**INO80 complex subunit B (INO80B), Homo sapiens [Q9C086]**

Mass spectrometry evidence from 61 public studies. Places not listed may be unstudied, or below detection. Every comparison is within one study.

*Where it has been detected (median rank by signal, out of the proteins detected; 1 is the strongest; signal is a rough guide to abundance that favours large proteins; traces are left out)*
- NCI-H929 cells | no. 4200 of 8500 (1 study)
- SH-SY5Y cells | no. 4400 of 8600 (2 studies, 3700 to 5000)
- JJN-3 cells | no. 4400 of 8400 (1 study)
- OCI-Ly1 cells | no. 4500 of 7900 (1 study)
- CD4+ T cells | no. 4400 of 7700 (1 study)
- HT-29 cells | no. 4200 of 6800 (1 study)
- MAST109 cells | no. 4800 of 8700 (1 study)
- mesenchymal stem cells | no. 4500 of 7500 (1 study)
- Mast97 cells | no. 5000 of 8700 (1 study)
- 1321N1 cells | no. 5700 of 11000 (1 study)
- HEK293T cells | no. 4800 of 7600 (3 studies, 3600 to 6500)
- MV4-11 cells | no. 4700 of 7400 (1 study)
- 22Rv1 cells | no. 4800 of 7300 (1 study)
- KCNR cells | no. 5200 of 8700 (1 study)
- Jurkat cells | no. 4900 of 7500 (1 study)
- Merkel cell carcinoma xenograft tumor (Homo sapiens with Mus musculus) | no. 5900 of 11000 (1 study)
- A549 cells | no. 5100 of 8000 (2 studies)
- MCF-7 cells | no. 5200 of 7800 (1 study)
- U2OS cells | no. 5300 of 8000 (1 study)
- D283 Med cells | no. 5900 of 9600 (1 study)
- RC-K8 cells | no. 5300 of 7800 (1 study)
- iPSC-derived macrophages | no. 5900 of 9100 (1 study)
- MM.1S cells | no. 5700 of 8300 (1 study)
- Huh7 cells | no. 6500 of 11000 (1 study)
- LP-1 cells | no. 5700 of 8100 (1 study)
- prostate cancer cells | no. 6300 of 9600 (1 study)
- cultured cancer cells | no. 5800 of 8300 (1 study)
- PANC-1 cells | no. 5900 of 8400 (1 study)
- SK-MEL-28 cells | no. 6700 of 11000 (1 study)
- LS180 cells | no. 7000 of 11000 (1 study)
- HEK293 cells | no. 6700 of 10000 (2 studies, 6300 to 7100)
- HCT116 cells | no. 7300 of 11000 (1 study)
- MDA-MB-468 cells | no. 7400 of 11000 (1 study)

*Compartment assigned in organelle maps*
- nucleus | Flp-In 293 cells, HEK293 cells, iNeurons
- high-density nucleosol, including ribosome | HCC827 cells

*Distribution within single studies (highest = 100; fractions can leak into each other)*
- HCC1599 cells 100, MDA-MB-453 cells 82, SUM185PE cells 73, HCC1937 cells 73, down to BT-549 cells 53

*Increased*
- EBV infection (2 days) vs uninfected [primary B cells isolated from human peripheral blood and cultured]: 1.6× (n=3)
- MG132 vs DMSO in cysteine-free medium [human HEK293T cells]: 1.6× (n=4)
- stimulation (anti-CD3/CD28, IL-12, IL-18, 18 h) vs IL-2 only [IL-2 expanded human MAIT cells isolated from blood and cultured]: 1.7× (n=4)
- 3 nM carfilzomib (16 h) vs DMSO [human OPM2 multiple myeloma cells]: 1.6× (n=3)
- sotorasib plus JWJ-01-306 vs sotorasib alone (5 days) [human pancreatic ductal adenocarcinoma cells]: 1.9× (n=3)

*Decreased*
- 6 Gy irradiation (48 h) vs untreated, in PBRM1 knockout cells [human 1BR3-hTERT immortalized fibroblasts]: 1.7× (n=2)
- PeS-9 (4 µM, 48 h) vs DMSO vehicle [human 22Rv1 prostate cancer cells]: 2.2× (n=3)
- EBV infection (7 days) vs uninfected [primary B cells isolated from human peripheral blood and cultured]: 1.4× (n=3)
- EBV infection (28 days) vs uninfected [primary B cells isolated from human peripheral blood and cultured]: 1.8× (n=3)
- polychromatophilic stage vs late basophilic stage [FACS-sorted erythroid cells from in vitro differentiation of human CD34+ hematopoietic stem and progenitor cells]: 1.5× (n=4)
- day 2 vs day 0 of neuronal differentiation [H9 human embryonic stem cells differentiating into induced neurons by NGN2 induction]: 1.8× (n=2)
- day 4 vs day 0 of neuronal differentiation [H9 human embryonic stem cells differentiating into induced neurons by NGN2 induction]: 1.4× (n=2)
- day 6 vs day 0 of neuronal differentiation [H9 human embryonic stem cells differentiating into induced neurons by NGN2 induction]: 1.5× (n=2)
- day 8 vs day 0 of neuronal differentiation [H9 human embryonic stem cells differentiating into induced neurons by NGN2 induction]: 1.5× (n=2); this study has 2 more such comparisons
- iPSC 201B7 vs parental dermal fibroblasts [human induced pluripotent stem cells 201B7 vs human dermal fibroblasts HDF1388 in culture]: 2.5× (n=3)
- iPSC-derived endothelial cells (day 21) vs undifferentiated iPSCs [human iPSC-derived endothelial cells vs human induced pluripotent stem cells]: 4.8× (n=3)
- day 3 of neuronal differentiation vs undifferentiated iPSCs [human KOLF2.1J iPSCs differentiated into neurons in culture]: 1.8× (n=5)
- long-term estrogen-deprived (LTED) vs parental, both serum-starved and unstimulated [human MCF7 breast cancer cells]: 1.6× (n=3)
- palbociclib (7 days) vs DMSO, in serum-containing medium [human MDA-MB-231 breast cancer cells]: 1.6× (n=2)
- palbociclib (7 days) vs DMSO, serum-free medium for the last 24 h [human MDA-MB-231 breast cancer cells]: 1.6× (n=3)
- sotorasib (5 days) vs DMSO [human pancreatic ductal adenocarcinoma cells]: 2× (n=3)
- 5 uM brequinar (7 days) vs DMSO [human PaTu-8902 pancreatic cancer cells]: 1.5× (n=3)
- 5 uM brequinar (24 h) vs DMSO [human PaTu-8988T pancreatic cancer cells]: 1.5× (n=3)
- differentiation for 10 days vs undifferentiated, wild type [human SH-SY5Y neuroblastoma cells]: 3.1× (n=3)
- acidic pH 6.4 vs pH 7.4, both in hypoxia [human SW1222 colorectal cancer cells]: 2.4× (n=3)

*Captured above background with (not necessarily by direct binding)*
- p62 pull-down vs IgG control, untreated cells [anti-p62 immunoprecipitates from human A549 cells vs IgG control immunoprecipitates from human A549 cells]: quantified only in p62 IP untreated (n=4)
- VPS72 antibody IP vs GFP antibody IP [native mononucleosome chromatin immunoprecipitates from human HEK293T cells]: quantified only in VPS72 IP (n=2)
- TurboID-CSN5 with biotin vs without biotin [streptavidin pull-downs from human RPMI8226 cells expressing TurboID-CSN5]: quantified only in biotin (n=3)

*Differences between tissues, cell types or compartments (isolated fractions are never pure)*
- nucleus vs cytosol, resting cells [Homo sapiens CD4+ T cells]: 13× higher (n=3)

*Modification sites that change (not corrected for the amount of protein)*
- S127 phosphorylation (Q9C086): 10% serum (10 min) vs untreated [human HaCaT cells]: 3.4× higher (n=4)
- S127 phosphorylation (Q9C086): 10% serum (10 min) vs untreated [human MIA PaCa-2 cells]: 22× higher (n=4)
- S127 phosphorylation (Q9C086): copanlisib plus subasumstat (24 h) vs vehicle control (24 h) [human pancreatic ductal adenocarcinoma cells]: 1.7× higher (n=3)
- S130 phosphorylation (Q9C086): 10% serum (10 min) vs untreated [human cardiac myocytes (HCM) in culture]: 6.1× higher (n=4)
- S132 phosphorylation (Q9C086): 10% serum (10 min) vs untreated [human HaCaT cells]: 2.4× lower (n=4)
- S132 phosphorylation (Q9C086): 10% serum (10 min) vs untreated [human ML-1 cells]: 4.2× lower (n=4)
- S138 phosphorylation (Q9C086): vvDD-IL2 vaccinia virus infection vs mock [human PANC-1 pancreatic carcinoma cells]: 2.1× higher (n=4)
- S351 phosphorylation (Q9C086): USP7 inhibitor (2 h) vs untreated [human retinal pigment epithelial cells]: 1.3× lower (n=3)
- S351 phosphorylation (Q9C086): USP7 inhibitor (4 h) vs untreated [human retinal pigment epithelial cells]: 1.4× lower (n=2)
- S351 phosphorylation (Q9C086): DYRK1B-SFB overexpression (doxycycline, 36 h) vs DYRK1B control line [human RPE1 epithelial cells]: 1.4× lower (n=2)
- S351 phosphorylation (Q9C086): LB-100 (4 µM, 12 h) vs untreated [human SW-480 colorectal adenocarcinoma cells]: 1.5× lower (n=4)
- S351 phosphorylation (Q9C086): 10 µM ALGERNON (72 h) vs untreated [human U251 glioblastoma cells]: 1.6× lower (n=4)
- S63 phosphorylation (Q9C086): hypoxia and glucose deprivation vs normoxia and glucose-replete [human 5637 bladder cancer cells]: 1.8× lower (n=3)
- S63 phosphorylation (Q9C086): MRTX1257 (24 h) vs DMSO [human NCI-H358 lung cancer cells]: 2× lower (n=4)
- S63 phosphorylation (Q9C086): MRTX1257 (24 h) vs DMSO [human MIA PaCa-2 pancreatic cancer cells]: 2.7× lower (n=4)
- S63 phosphorylation (Q9C086): DYRK1A(WT)-SFB overexpression vs parental [human RPE-1 retinal pigment epithelial cells]: 1.9× lower (n=4)
- S63 phosphorylation (Q9C086): kinase-dead DYRK1A(K188R)-SFB vs wild-type DYRK1A-SFB overexpression [human RPE-1 retinal pigment epithelial cells]: 1.8× higher (n=4)
- S63 phosphorylation (Q9C086): MRTX1257 (24 h) vs DMSO [human SW837 colorectal cancer cells]: 1.7× lower (n=4)
- S9 phosphorylation (Q9C086): 10% serum (10 min) vs untreated [human BT-474 cells]: 5.2× higher (n=4)
- S9 phosphorylation (Q9C086): 10% serum (10 min) vs untreated [human DLD-1 cells]: 2.6× higher (n=4)
- S9 phosphorylation (Q9C086): 10% serum (10 min) vs untreated [human HaCaT cells]: 4.3× higher (n=4)
- S9 phosphorylation (Q9C086): 10% serum (10 min) vs untreated [human HepG2 cells]: 2.3× higher (n=4)